Saccharomyces cerevisiae LSC2 Succinate--CoA ligase [ADP-forming] subunit beta, mitochondrial

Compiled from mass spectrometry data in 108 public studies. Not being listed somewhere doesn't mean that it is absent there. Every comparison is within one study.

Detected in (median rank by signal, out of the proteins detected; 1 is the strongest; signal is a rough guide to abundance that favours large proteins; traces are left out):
* meiotic cells | rank 140 of 2600 (1 study)
* colonies | rank 260 of 2500 (1 study)
* cultured cells | rank 500 of 2900 (88 studies, middle half 280 to 720)
* yeast bread (Triticum aestivum with Saccharomyces cerevisiae) | rank 780 of 1400 (1 study)

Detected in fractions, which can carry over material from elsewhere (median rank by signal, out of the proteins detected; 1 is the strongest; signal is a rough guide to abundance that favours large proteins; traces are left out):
* cultured cells, mitochondria | rank 63 of 2600 (7 studies, 26 to 270)
* cultured cells, 3,000 g pellet | rank 390 of 3900 (1 study)
* cultured cells, 1,000 g pellet | rank 430 of 3900 (1 study)
* cultured cells, nucleus | rank 610 of 3400 (2 studies, 410 to 810)
* cultured cells, soluble fraction | rank 650 of 2700 (2 studies, 650 to 660)
* cultured cells, vacuolar membrane | rank 700 of 2600 (1 study)
* cultured cells, chromatin | rank 930 of 4300 (2 studies, 740 to 1100)
* cultured cells, 6,000 g pellet | rank 1000 of 4000 (1 study)

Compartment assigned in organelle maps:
* mitochondrion | yeast cells

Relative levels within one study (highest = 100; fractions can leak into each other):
* fractions of cultured cells: whole 100, crude membranes 15, ER membranes, Rtn1 immunoisolation 14, carbonate-washed membranes 10
* fractions of cultured cells: 3,000 g pellet 100, 1,000 g pellet 78, 6,000 g pellet 25, 24,000 g pellet 1, down to 12,000 g pellet 1

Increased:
* tunicamycin (4 h) vs untreated — wild-type Saccharomyces cerevisiae cells grown in SCD medium — 4-fold (n=4)
* tunicamycin (2 h) vs untreated — wild-type Saccharomyces cerevisiae cells grown in SCD medium — 1.5-fold (n=4)
* rpn4 deletion vs wild type, both untreated — wild-type Saccharomyces cerevisiae cells grown in SCD medium — 1.8-fold (n=4)
* tunicamycin (4 h) vs untreated, in rpn4 deletion cells — wild-type Saccharomyces cerevisiae cells grown in SCD medium — 2.2-fold (n=4)
* nitrogen limitation (C/N 50) vs carbon limitation — Saccharomyces cerevisiae chemostat cultures at dilution rate 0.2 per hour — 1.6-fold (n=2)
* 42 °C for 60 min vs 25 °C, Hsf1-depleted Msn2/4-deleted cells — Saccharomyces cerevisiae cells — 1.9-fold (n=3)
* 37 °C for 60 min vs 25 °C, Hsf1-depleted Msn2/4-deleted cells — Saccharomyces cerevisiae cells — 2.2-fold (n=3)
* Hsf1 depletion with Msn2/Msn4 deletion vs wild type, at 37 °C for 60 min — Saccharomyces cerevisiae cells — 2.5-fold (n=3)
* Hsf1 depletion with Msn2/Msn4 deletion vs wild type, at 42 °C for 60 min — Saccharomyces cerevisiae cells — 1.6-fold (n=3)
* Hsf1 depletion with Msn2/Msn4 deletion vs control strain, at 42 °C for 30 min — Saccharomyces cerevisiae anchor-away strain cells — 1.6-fold (n=3)
* 41°C for 4 h vs 25°C, in wild-type — Saccharomyces cerevisiae BY4741 cells grown in YPD — 2.3-fold (n=3)
* desiccated and rehydrated soluble fraction vs total lysate — clarified lysate of Saccharomyces cerevisiae BY4742 cells from log-phase culture — 1.9-fold (n=3)
* 8 mM DTT (2 h) vs untreated — whole-cell homogenate of Saccharomyces cerevisiae (strain SSY122) cells grown in SCD medium — 2-fold (n=3)
* 2 ug/ml tunicamycin (3 h) vs untreated — whole-cell homogenate of Saccharomyces cerevisiae (strain SSY122) cells grown in SCD medium — 3.7-fold (n=3)
* gid4 deletion vs wild type, both on glucose — Saccharomyces cerevisiae cells — 1.5-fold (n=4)
* gid9 deletion vs wild type, both on glucose — Saccharomyces cerevisiae cells — 1.7-fold (n=4)
* ethanol vs glucose as carbon source, wild type — Saccharomyces cerevisiae cells — 5.6-fold (n=4)
* oleate vs glucose as carbon source — whole cells of Saccharomyces cerevisiae strain BY4741 — 2.1-fold (n=4)
* prior heat shock vs no heat shock, 1 h glucose starvation — haploid Saccharomyces cerevisiae cells grown in SCD medium — 1.5-fold (n=4)
* prior heat shock vs no heat shock, 20 h glucose starvation — haploid Saccharomyces cerevisiae cells grown in SCD medium — 1.5-fold (n=4)

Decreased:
* NatA knockout vs wild type, both grown on glycerol — BY4741 yeast cells — 1.9-fold (n=3)
* 2 h recovery vs YPE growth, wild type — Saccharomyces cerevisiae cells — 2-fold (n=3)

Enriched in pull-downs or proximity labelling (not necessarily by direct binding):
* Psd1-His vs untagged wild type — Psd1-His containing complexes from mitochondria of Saccharomyces cerevisiae — 3.8-fold (n=4)
* intermembrane space APEX vs no APEX, wild type — streptavidin pull-downs of biotinylated proteins from isolated mitochondria of Saccharomyces cerevisiae — 5.3-fold (n=4)

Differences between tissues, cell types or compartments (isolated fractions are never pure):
* Elo3-isolated ER membranes vs whole cell lysate — Saccharomyces cerevisiae cells expressing Elo3 bait grown in SCD complete medium — 6.7-fold lower (n=3)
* Rtn1-isolated ER membranes vs whole cell lysate — Saccharomyces cerevisiae cells expressing Rtn1 bait grown in SCD complete medium — 5.1-fold lower (n=3)